Q8WUR0, Protein C19orf12 homolog in Mus musculus

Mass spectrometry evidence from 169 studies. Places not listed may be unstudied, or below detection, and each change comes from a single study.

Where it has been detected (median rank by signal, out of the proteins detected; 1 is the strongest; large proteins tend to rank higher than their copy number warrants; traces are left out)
muscle-tendon junction  no. 640 of 3400 (1 study)
liver-recruited macrophages  no. 860 of 4600 (1 study)
right ventricle  no. 1300 of 4800 (2 studies)
bone marrow  no. 1800 of 7600 (2 studies, 1300 to 2200)
left ventricle  no. 1400 of 4800 (3 studies, 1300 to 1800)
subcutaneous white adipose tissue  no. 1600 of 6100 (3 studies, 1400 to 2100)
gonadal adipose tissue  no. 1700 of 6400 (1 study)
spinal cord macrophages  no. 1900 of 8400 (1 study)
liver  no. 1600 of 5600 (47 studies, middle half 1200 to 2100)
alveolar macrophages  no. 1400 of 4000 (1 study)
lung neutrophils  no. 1500 of 4200 (1 study)
cecal submucosal edema  no. 1100 of 2100 (1 study)
forearm bone  no. 2100 of 6400 (1 study)
brown adipose tissue  no. 2000 of 6000 (5 studies, 1900 to 3700)
glomeruli  no. 2600 of 9700 (1 study)
3T3-L1 adipocytes  no. 1200 of 2200 (1 study)
pelvis  no. 2100 of 6100 (1 study)
jejunum  no. 2300 of 7600 (2 studies, 2200 to 2400)
ovary  no. 2100 of 5900 (1 study)
cultured microglia  no. 2300 of 7000 (1 study)
femur  no. 2200 of 6200 (1 study)
calvaria  no. 1900 of 4600 (1 study)
thymus  no. 2600 of 7900 (2 studies, 2200 to 3000)
skeletal muscle  no. 1700 of 3300 (5 studies, 1200 to 4100)
gastrocnemius muscle  no. 2200 of 4700 (2 studies, 1800 to 2600)
tibialis anterior muscle  no. 1700 of 2800 (1 study)
cardiac outflow tract  no. 2500 of 6200 (1 study)
bone marrow monocytes  no. 2100 of 4100 (1 study)
Hepa 1-6 cells  no. 2900 of 7800 (1 study)
microglia  no. 2600 of 6300 (7 studies, 2300 to 3700)
heart  no. 2200 of 4500 (10 studies, middle half 1900 to 2700)
kidney tubules  no. 2600 of 6100 (2 studies, 2500 to 2800)
cardiomyocytes  no. 2700 of 5800 (2 studies, 2600 to 2800)
marginal zone B cells  no. 2500 of 4900 (1 study)
splenic marginal zone B cells  no. 2500 of 4900 (1 study)
blood basophils  no. 2200 of 3700 (1 study)
pancreas  no. 3100 of 7400 (2 studies, 2300 to 4000)
CD4+ T cells  no. 3100 of 7100 (3 studies, 1700 to 4300)
embryonic fibroblasts  no. 3500 of 8800 (3 studies, 1900 to 5200)
soleus muscle  no. 2600 of 4800 (3 studies, 2000 to 3100)
CD8+ T cells  no. 3200 of 7100 (4 studies, 2300 to 4800)
cerebellum  no. 3000 of 6000 (3 studies, 1900 to 3900)
hippocampus  no. 3100 of 6600 (9 studies, middle half 2700 to 4000)
heart left ventricle  no. 2500 of 4200 (1 study)
calvarial osteoblasts  no. 2800 of 4800 (1 study)
cerebral cortex  no. 3400 of 7000 (3 studies, 2700 to 4600)
brain  no. 3600 of 7700 (8 studies, middle half 3000 to 4100)
primary myoblasts  no. 3200 of 6000 (1 study)
spleen  no. 3700 of 8100 (3 studies, 3300 to 4100)
hypothalamus  no. 3500 of 7100 (3 studies, 2600 to 3600)
testis  no. 3600 of 7200 (3 studies, 1400 to 4400)
stomach  no. 3800 of 7700 (3 studies, 3400 to 5300)
neuroblastoma tumor  no. 4000 of 8200 (2 studies, 3700 to 4200)
MIN6 cells  no. 4000 of 8300 (1 study)
kidney  no. 3600 of 6600 (8 studies, middle half 3100 to 4200)
intestine  no. 3900 of 7800 (2 studies, 3600 to 4200)
subcutaneous adipose tissue  no. 4100 of 8700 (1 study)
immortalized bone marrow-derived macrophages  no. 3100 of 4900 (2 studies, 2400 to 3800)
BV-2 cells  no. 4000 of 8100 (1 study)
lung  no. 3900 of 7400 (6 studies, 2800 to 5100)
hepatocytes  no. 3300 of 5300 (4 studies, 1500 to 4800)
retina  no. 3800 of 6900 (2 studies, 2800 to 4800)
brain endothelial cells  no. 4000 of 7200 (1 study)
bone marrow-derived macrophages  no. 3800 of 6300 (3 studies, 2600 to 4200)
colon  no. 4500 of 8200 (2 studies, 3000 to 5900)
visceral adipose tissue  no. 4700 of 8700 (1 study)
blood myeloid cells  no. 3900 of 6000 (1 study)
lung tumor  no. 3800 of 5500 (1 study)
cytotoxic T cells  no. 4200 of 6600 (1 study)
pancreatic islets  no. 4800 of 8500 (2 studies, 4500 to 5100)
T cells  no. 4600 of 7400 (1 study)
cortex  no. 4400 of 6700 (1 study)
striatum  no. 4800 of 7800 (1 study)
large intestine  no. 4700 of 7300 (1 study)
muscle stem cells  no. 4700 of 6900 (1 study)
thalamus  no. 5700 of 8800 (1 study)
hippocampal neurons  no. 5400 of 8000 (1 study)
posterior presomitic mesoderm  no. 5400 of 7800 (1 study)

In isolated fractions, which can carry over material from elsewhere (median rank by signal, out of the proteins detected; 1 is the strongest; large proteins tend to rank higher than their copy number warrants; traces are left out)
liver, cytoplasm  no. 1600 of 6600 (1 study)
bone marrow, membranes  no. 1900 of 8500 (1 study)

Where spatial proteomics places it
cytoplasm  liver

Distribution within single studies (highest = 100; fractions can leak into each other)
cultured microglia 100, microglia 79, BV-2 cells 27
liver 100, kidney 38, brain 28
subcutaneous white adipose tissue 100, gonadal adipose tissue 74, liver 67, brain 48, down to spleen 17

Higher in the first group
LPS (10 ng/ml, 24 h) vs untreated, in bone marrow-derived macrophages differentiated in vitro with M-CSF from C57BL/6J mice: 4.1-fold (n=4)
4 weeks vs 1 week of age, in brain of C57BL/6J mice: 1.6-fold (n=9)
lysolecithin lesion at 7 dpi vs no injection, in corpus callosum of mice: quantified only in 7 dpi (n=4)
lysolecithin lesion at 14 dpi vs no injection, in corpus callosum of mice: quantified only in 14 dpi (n=5)
4 weeks vs 1 week of age, in kidney of C57BL/6J mice: 1.7-fold (n=10)
Neisseria OMVs (50 µg/mL, 24 h) vs PBS, in mouse macrophages in culture: 4.4-fold (n=3)
beta-cell Vps41 knockout vs floxed control, in pancreatic islets of female mice: 1.5-fold (n=3)

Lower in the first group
methyl beta-cyclodextrin (6 h) vs vehicle, in membrane fraction of bone marrow cells from INR leukemic mice cultured ex vivo: 1.7-fold (n=3)
Compound 27 Elovl1 inhibitor (7 days) vs vehicle, in membrane fraction of bone marrow cells from INR leukemic mice co-cultured with bone marrow endothelial cells: 1.6-fold (n=3)
LPS plus dexamethasone vs LPS alone (24 h), in bone marrow-derived macrophages differentiated in vitro with M-CSF from C57BL/6J mice: 1.6-fold (n=4)
high-fat diet vs normal chow diet, in interscapular brown adipose tissue of mice: 1.4-fold (n=4)
CD3/CD28 stimulation for 48 h vs not stimulated, Foxk1 knockout, in CD8+ T cells from wild-type mice: 2.5-fold (n=4)
Usp30 knockout vs wild type, IL-2 maintained, in in vitro activated cytotoxic T lymphocytes from mouse, maintained in IL-2: 1.6-fold (n=4)
Rbm20-R636Q homozygous (DCM) vs wild type, both given PBS, in hearts of mice: 1.3-fold (n=4)
4 weeks vs 1 week of age, in liver of C57BL/6J mice: 1.7-fold (n=10)
liver-specific Lonp1 knockout vs wild type, in liver of mice: 2.8-fold (n=3)

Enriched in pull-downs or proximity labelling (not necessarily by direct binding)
Advillin-Cre TurboID vs Cre-negative control, both given biotin water, in streptavidin pull-downs from L3-L5 dorsal root ganglia of adult mice fed biotin water: quantified only in TurboID neurons (n=8)

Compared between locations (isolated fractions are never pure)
kidney vs brain, in Mus musculus: 1.3-fold higher (n=2)
liver vs brain, in Mus musculus: 3.5-fold higher (n=2)
tendon vs muscle-tendon junction, in soleus muscle of mice, dissected into parts: 7.1-fold lower (n=4)